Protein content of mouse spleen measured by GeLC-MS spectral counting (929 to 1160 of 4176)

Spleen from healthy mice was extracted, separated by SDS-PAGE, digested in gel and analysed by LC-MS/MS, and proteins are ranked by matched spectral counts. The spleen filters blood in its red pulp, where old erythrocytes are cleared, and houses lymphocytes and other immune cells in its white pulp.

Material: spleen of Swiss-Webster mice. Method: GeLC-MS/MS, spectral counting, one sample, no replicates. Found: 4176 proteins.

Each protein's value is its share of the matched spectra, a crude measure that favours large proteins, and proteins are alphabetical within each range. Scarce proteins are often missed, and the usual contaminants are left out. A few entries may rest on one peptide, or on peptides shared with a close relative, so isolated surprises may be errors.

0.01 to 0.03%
RIKEN cDNA 1700009N14 gene (1700009N14Rik) [IPI00127109]; Serine/threonine-protein kinase MST4 (2610018G03Rik) [IPI00115494]; UPF0681 protein KIAA1033 (A230046K03Rik) [IPI00831049]; ATP-binding cassette sub-family F member 2 (Abcf2) [Q99LE6]; Acetyl-CoA acetyltransferase, cytosolic (Acat2) [Q8CAY6]; Acetyl-coenzyme A synthetase 2-like, mitochondrial (Acss1) [Q99NB1]; Adenylosuccinate synthetase isozyme 2 (Adss) [IPI00135969]; Mitochondrial inner membrane m-AAA protease component AFG3L2 (Afg3l2) [Q8JZQ2]; Apoptosis-inducing factor 1, mitochondrial (Aifm1) [Q9Z0X1]; Aminoacyl tRNA synthase complex-interacting multifunctional protein 1 (Aimp1) [P31230].
Aminoacyl tRNA synthase complex-interacting multifunctional protein 2 (Aimp2) [Q8R010]; Anaphase-promoting complex subunit 1 (Anapc1) [P53995]; Serine/threonine-protein phosphatase 6 regulatory ankyrin repeat subunit B (Ankrd44) [B2RXR6]; Annexin A3 (Anxa3) [O35639]; Apoptotic protease-activating factor 1 (Apaf1) [O88879]; Amyloid beta A4 precursor protein-binding family B member 1-interacting protein (Apbb1ip) [Q8R5A3]; Apoptosis inhibitor 5 (Api5) [O35841]; ADP-ribosylation factor 6 (Arf6) [P62331]; Actin-related protein 2/3 complex subunit 3 (Arpc3) [Q9JM76]; Activating signal cointegrator 1 complex subunit 3 (Ascc3) [E9PZJ8].
Argininosuccinate synthase (Ass1) [P16460]; Atlastin-3 (Atl3) [Q91YH5]; Sarcoplasmic/endoplasmic reticulum calcium ATPase 1 (Atp2a1) [Q8R429]; ATP synthase subunit gamma, mitochondrial (Atp5c1) [IPI00313475]; Ataxin-2-like protein (Atxn2l) [Q7TQH0]; Apoptosis regulator BAX (Bax) [Q07813]; Branched-chain-amino-acid aminotransferase, mitochondrial (Bcat2) [O35855]; Biliverdin reductase A (Blvra) [Q9CY64]; Mitotic checkpoint protein BUB3 (Bub3) [Q9WVA3]; eIF5-mimic protein 2 (Bzw1) [Q9CQC6].
Calmodulin-1 (Calm1) [P0DP26]; Calumenin (Calu) [O35887]; Macrophage-capping protein (Capg) [P24452]; Calpain small subunit 1 (Capns1) [O88456]; Caspase-3 (Casp3) [P70677]; Calpastatin (Cast) [P51125]; Platelet glycoprotein 4 (Cd36) [Q08857]; Cysteine and histidine-rich domain-containing protein 1 (Chordc1) [Q9D1P4]; Cytoskeleton-associated protein 4 (Ckap4) [Q8BMK4]; CLIP-associating protein 2 (Clasp2) [Q8BRT1].
UMP-CMP kinase 2, mitochondrial (Cmpk2) [Q3U5Q7]; CCHC-type zinc finger nucleic acid binding protein (Cnbp) [P53996]; COP9 signalosome complex subunit 2 (Cops2) [P61202]; Complement receptor type 2 (Cr2) [P19070]; Crk-like protein (Crkl) [P47941]; Casein kinase II subunit alpha (Csnk2a1) [Q60737]; Catenin alpha-1 (Ctnna1) [P26231]; Catenin beta-1 (Ctnnb1) [Q02248]; CTP synthase 1 (Ctps) [IPI00111959]; Lysosomal protective protein (Ctsa) [P16675].
Cathepsin Z (Ctsz) [Q9WUU7]; Cullin-2 (Cul2) [Q9D4H8]; Cullin-5 (Cul5) [Q9D5V5]; Cytochrome c1, heme protein, mitochondrial (Cyc1) [Q9D0M3]; Cytoplasmic FMR1-interacting protein 1 (Cyfip1) [Q7TMB8]; UPF0027 protein C22orf28 homolog (D10Wsu52e) [IPI00116850]; Dynactin subunit 2 (Dctn2) [Q99KJ8]; Dihydrofolate reductase (Dhfr) [P00375]; Dihydrolipoyllysine-residue succinyltransferase component of 2-oxoglutarate dehydrogenase complex, mitochondrial (Dlst) [Q9D2G2]; DnaJ homolog subfamily B member 11 (Dnajb11) [Q99KV1].
DnaJ homolog subfamily C member 3 (Dnajc3) [Q91YW3]; Aspartyl aminopeptidase (Dnpep) [Q9Z2W0]; Elongation factor Tu GTP-binding domain-containing protein 1 (Eftud1) [IPI00453532]; EH domain-binding protein 1-like protein 1 (Ehbp1l1) [Q99MS7]; EH domain-containing protein 4 (Ehd4) [Q9EQP2]; Translation initiation factor eIF2B subunit epsilon (Eif2b5) [Q8CHW4]; Eukaryotic translation initiation factor 4 gamma 2 (Eif4g2) [Q62448]; EGF-like module-containing mucin-like hormone receptor-like 1 (Emr1) [IPI00122411]; Gamma-enolase (Eno2) [P17183]; Histone acetyltransferase p300 (Ep300) [B2RWS6].
Protein 4.1 (Epb4.1) [IPI00395157]; Epidermal growth factor receptor substrate 15-like 1 (Eps15l1) [Q60902]; RNA-binding protein EWS (Ewsr1) [Q61545]; Coagulation factor XIII A chain (F13a1) [Q8BH61]; FAS-associated factor 1 (Faf1) [P54731]; Flap endonuclease 1 (Fen1) [P39749]; Peptidyl-prolyl cis-trans isomerase FKBP3 (Fkbp3) [Q62446]; Fibronectin (Fn1) [P11276]; Retrovirus-related Env polyprotein from Fv-4 locus (Fv4) [P11370]; Glutaminase kidney isoform, mitochondrial (Gls) [D3Z7P3].
Importin subunit alpha-2 (Gm10259) [IPI00124973]; Transmembrane emp24 domain-containing protein 2 (Gm10698) [IPI00127983]; similar to ribosomal protein (Gm11230) [IPI00268802]; 60S ribosomal protein L27 (Gm11518) [IPI00122421]; similar to QM protein (Gm4892) [IPI00112024]; hypothetical protein (Gm7589) [IPI00118707]; Guanine nucleotide-binding protein G(I)/G(S)/G(T) subunit beta-2 (Gnb2) [P62880]; Glucosamine-6-phosphate deaminase 1 (Gnpda1) [O88958]; Golgin subfamily A member 2 (Golga2) [Q921M4]; Growth factor receptor-bound protein 2 (Grb2) [Q60631].
Glutathione reductase, mitochondrial (Gsr) [P47791]; Glutathione S-transferase P 2 (Gstp2) [P46425]; 42 kDa protein (H2-K1) [IPI00110806]; Histone acetyltransferase type B catalytic subunit (Hat1) [Q8BY71]; Probable E3 ubiquitin-protein ligase HERC4 (Herc4) [Q6PAV2]; Huntingtin-interacting protein 1-related protein (Hip1r) [Q9JKY5]; Hexokinase-3 (Hk3) [Q3TRM8]; Hemicentin-1 (Hmcn1) [D3YXG0]; Heme oxygenase 2 (Hmox2) [O70252]; Heterogeneous nuclear ribonucleoprotein H (Hnrnph1) [O35737].
3-hydroxyacyl-CoA dehydrogenase type-2 (Hsd17b10) [O08756]; Hsp70-binding protein 1 (Hspbp1) [Q99P31]; Isocitrate dehydrogenase [NAD] subunit alpha, mitochondrial (Idh3a) [Q9D6R2]; Tumor-related protein (Idh3b) [IPI00126635]; Gag protein (IPI00224370); Ubiquitin-like protein ISG15 (Isg15) [Q64339]; Integrin alpha-4 (Itga4) [Q00651]; Integrin alpha-L (Itgal) [P24063]; Integrin alpha-M (Itgam) [P05555]; Inter alpha-trypsin inhibitor, heavy chain 4 (Itih4) [A6X935].
Intersectin-2 (Itsn2) [Q9Z0R6]; Kinesin-like protein KIF11 (Kif11) [Q6P9P6]; kinesin family member 13B (Kif13b) [IPI00761751]; Kinesin-1 heavy chain (Kif5b) [Q61768]; Kinectin (Ktn1) [Q61595]; Galectin-1 (Lgals1) [P16045]; LIM and senescent cell antigen-like-containing domain protein 1 (Lims1) [Q99JW4]; MCG129835, isoform CRA_b (LOC100044874) [IPI00110807]; similar to Chain L, Structural Basis Of Antigen Mimicry In A Clinically Relevant Melanoma Antigen System isoform 1 (LOC100047628) [IPI00406213]; Ras-related protein Rap-1b (LOC100048397) [IPI00407954].
Leucine-rich repeat-containing protein 59 (Lrrc59) [Q922Q8]; Acyl-protein thioesterase 2 (Lypla2) [Q9WTL7]; Mannose-6-phosphate receptor-binding protein 1 (M6prbp1) [IPI00319270]; Mitotic spindle assembly checkpoint protein MAD2A (Mad2l1) [Q9Z1B5]; Mesencephalic astrocyte-derived neurotrophic factor (Manf) [Q9CXI5]; Dual specificity mitogen-activated protein kinase kinase 1 (Map2k1) [P31938]; Dual specificity mitogen-activated protein kinase kinase 2 (Map2k2) [Q63932]; Mitogen-activated protein kinase 14 (Mapk14) [P47811]; 60S ribosomal protein L22 (mCG_130059) [IPI00222546]; Mediator of RNA polymerase II transcription subunit 23 (Med23) [Q80YQ2].
Protein MEMO1 (Memo1) [Q91VH6]; MOSC domain-containing protein 2, mitochondrial (Mosc2) [IPI00123276]; MYG1 exonuclease (Myg1) [Q9JK81]; Unconventional myosin-If (Myo1f) [P70248]; Nicotinamide phosphoribosyltransferase (Nampt) [Q99KQ4]; Nbas protein (Nbas) [IPI00625346]; NADH dehydrogenase [ubiquinone] 1 alpha subcomplex subunit 9, mitochondrial (Ndufa9) [Q9DC69]; NADH dehydrogenase [ubiquinone] flavoprotein 1, mitochondrial (Ndufv1) [Q91YT0]; Nuclear factor NF-kappa-B p105 subunit (Nfkb1) [P25799]; NmrA-like family domain-containing protein 1 (Nmral1) [Q8K2T1].
Cytosolic purine 5'-nucleotidase (Nt5c2) [Q3V1L4]; Cytosolic 5'-nucleotidase 3 (Nt5c3) [IPI00187512]; Nucleobindin-1 (Nucb1) [Q02819]; Nuclear pore complex protein Nup133 (Nup133) [Q8R0G9]; Nuclear pore membrane glycoprotein 210 (Nup210) [Q9QY81]; Oxysterol-binding protein 1 (Osbp) [Q3B7Z2]; poly A binding protein, cytoplasmic 2 (Pabpc2) [IPI00120954]; Platelet-activating factor acetylhydrolase IB subunit alpha1 (Pafah1b3) [Q61205]; Beta-parvin (Parvb) [Q9ES46]; Phosphoenolpyruvate carboxykinase [GTP], mitochondrial (Pck2) [Q8BH04].
Programmed cell death protein 6 (Pdcd6) [P12815]; Sister chromatid cohesion protein PDS5 homolog B (Pds5b) [Q4VA53]; ATP-dependent 6-phosphofructokinase, muscle type (Pfkm) [P47857]; Phosphatidylinositol 3-kinase regulatory subunit alpha (Pik3r1) [P26450]; Pyruvate kinase PKLR (Pklr) [P53657]; Phospholipase B-like 1 (Plbd1) [Q8VCI0]; 5'-3' exonuclease PLD4 (Pld4) [Q8BG07]; cAMP-dependent protein kinase catalytic subunit alpha (Prkaca) [P05132]; cAMP-dependent protein kinase type I-alpha regulatory subunit (Prkar1a) [Q9DBC7]; Glucosidase 2 subunit beta (Prkcsh) [O08795].
Protein arginine N-methyltransferase 5 (Prmt5) [Q8CIG8]; Ribose-phosphate pyrophosphokinase 1 (Prps1) [Q9D7G0]; Proteasome subunit beta type-7 (Psmb7) [P70195]; 26S proteasome non-ATPase regulatory subunit 5 (Psmd5) [Q8BJY1]; 26S proteasome non-ATPase regulatory subunit 7 (Psmd7) [P26516]; Proteasome activator complex subunit 4 (Psme4) [Q5SSW2]; Receptor-type tyrosine-protein phosphatase eta (Ptprj) [Q64455]; Pseudouridylate synthase 7 homolog (Pus7) [Q91VU7]; Glycogen phosphorylase, muscle form (Pygm) [Q9WUB3]; Dihydropteridine reductase (Qdpr) [Q8BVI4].
Ras-related protein Rab-2A (Rab2a) [P53994]; Ras-related protein Rab-5C (Rab5c) [P35278]; Ras-related protein Rab-8A (Rab8a) [P55258]; Ras-related C3 botulinum toxin substrate 2 (Rac2) [Q05144]; UV excision repair protein RAD23 homolog A (Rad23a) [P54726]; Ran-binding protein 3 (Ranbp3) [Q9CT10]; Regulator of G-protein signaling 10 (Rgs10) [Q9CQE5]; RING finger protein 160 (Rnf160) [IPI00347336]; RNA polymerase II-associated protein 1 (Rpap1) [Q80TE0]; Large ribosomal subunit protein eL18 (Rpl18) [P35980].
Small ribosomal subunit protein uS19 (Rps15) [P62843]; Small ribosomal subunit protein eS24 (Rps24) [P62849]; Ribosomal protein S6 kinase alpha-1 (Rps6ka1) [P18653]; Small COPII coat GTPase SAR1A (Sar1a) [P36536]; Sec1 family domain-containing protein 1 (Scfd1) [Q8BRF7]; Retinoid-inducible serine carboxypeptidase (Scpep1) [Q920A5]; Selenide, water dikinase 1 (Sephs1) [Q8BH69]; Septin-8 (Sept8) [IPI00331497]; Splicing factor 3A subunit 1 (Sf3a1) [Q8K4Z5]; Splicing factor 3B subunit 2 (Sf3b2) [Q3UJB0].
Splicing factor, proline- and glutamine-rich (Sfpq) [Q8VIJ6]; Serine hydroxymethyltransferase, cytosolic (Shmt1) [P50431]; Sialoadhesin (Siglec1) [Q62230]; Superkiller viralicidic activity 2-like 2 (Skiv2l2) [IPI00113134]; S-phase kinase-associated protein 1 (Skp1a) [IPI00331163]; Mitochondrial 2-oxoglutarate/malate carrier protein (Slc25a11) [Q9CR62]; Na(+)/H(+) exchange regulatory cofactor NHE-RF1 (Slc9a3r1) [IPI00109311]; SWI/SNF complex subunit SMARCC1 (Smarcc1) [P97496]; SWI/SNF complex subunit SMARCC2 (Smarcc2) [Q6PDG5]; Superoxide dismutase [Cu-Zn] (Sod1) [P08228].
Superoxide dismutase [Mn], mitochondrial (Sod2) [P09671]; Signal recognition particle subunit SRP68 (Srp68) [Q8BMA6]; Serine/threonine-protein kinase 4 (Stk4) [Q9JI11]; Striatin (Strn) [O55106]; Dolichyl-diphosphooligosaccharide--protein glycosyltransferase subunit STT3B (Stt3b) [Q3TDQ1]; Syntaxin-binding protein 2 (Stxbp2) [Q64324]; Tapasin (Tapbp) [Q9R233]; tRNA (guanosine(18)-2'-O)-methyltransferase TARBP1 (Tarbp1) [E9Q368]; TBC1 domain family member 15 (Tbc1d15) [Q9CXF4]; Transcription elongation regulator 1 (Tcerg1) [Q8CGF7].
T-cell-specific guanine nucleotide triphosphate-binding protein 2 (Tgtp2) [Q3T9E4]; Transportin-2 (Tnpo2) [Q99LG2]; Putative uncharacterized protein (Tomm70a) [IPI00751137]; DNA topoisomerase 2-alpha (Top2a) [Q01320]; Tumor protein D54 (Tpd52l2) [Q9CYZ2]; Nucleoprotein TPR (Tpr) [F6ZDS4]; thyroid hormone receptor interactor 11 (Trip11) [IPI00380829]; Translin (Tsn) [Q62348]; Transthyretin (Ttr) [P07309]; Tubulin alpha-4A chain (Tuba4a) [P68368].
Twinfilin-2 (Twf2) [Q9Z0P5]; Thioredoxin (Txn1) [IPI00226993]; E3 ubiquitin-protein ligase UBR1 (Ubr1) [O70481]; UTP--glucose-1-phosphate uridylyltransferase (Ugp2) [Q91ZJ5]; Uridine 5'-monophosphate synthase (Umps) [P13439]; Ubiquitin carboxyl-terminal hydrolase 34 (Usp34) [Q6ZQ93]; Ubiquitin carboxyl-terminal hydrolase 47 (Usp47) [Q8BY87]; Protein VAC14 homolog (Vac14) [Q80WQ2]; Proto-oncogene vav (Vav1) [P27870]; Non-selective voltage-gated ion channel VDAC2 (Vdac2) [Q60930].
Vacuolar protein sorting 13D (Vps13d) [IPI00664030]; X-ray repair cross-complementing protein 5 (Xrcc5) [P27641].